Sus scrofa ankyrin-3 (XP_005671069.2)

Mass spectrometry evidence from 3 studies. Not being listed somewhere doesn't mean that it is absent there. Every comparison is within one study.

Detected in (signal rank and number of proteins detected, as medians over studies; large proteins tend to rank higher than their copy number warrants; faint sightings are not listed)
- heart — no. 360 of 1300 (2 studies, 300 to 410)
- skeletal muscle (thigh) — no. 1200 of 1700 (1 study)

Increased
- differentiated vs proliferating, DMD [satellite cells isolated from skeletal muscle of 3-day-old pigs and expanded in culture]: quantified only in DMD differentiated (n=4)